## Bos taurus PIN1 (Peptidyl-prolyl cis-trans isomerase NIMA-interacting 1) [Q5BIN5]

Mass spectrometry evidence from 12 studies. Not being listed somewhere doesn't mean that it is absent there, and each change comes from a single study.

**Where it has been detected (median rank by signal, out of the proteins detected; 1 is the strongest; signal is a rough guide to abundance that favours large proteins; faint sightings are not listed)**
- soft palate epithelial cells (Bos taurus with Foot-and-mouth disease virus): rank 690 of 2400 (1 study)
- vitreous humor: rank 540 of 1200 (1 study)
- skeletal muscle: rank 480 of 940 (1 study)
- cerebral cortex: rank 690 of 1200 (1 study)
- corpus luteum: rank 930 of 1700 (1 study)
- cumulus cells: rank 1100 of 2100 (1 study)
- testis: rank 1600 of 4400 (1 study)
- kidney: rank 1900 of 5200 (1 study)
- rumen epithelium: rank 1700 of 3000 (1 study)
- arcuate nucleus: rank 2000 of 4300 (1 study)
- anterior pituitary: rank 2000 of 3800 (1 study)
- granulosa cells: rank 2800 of 4100 (1 study)

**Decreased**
- corpus luteum of German Fleckvieh dairy cows; estrous cycle day 8-12 vs day 5-7: 1.6× (n=8)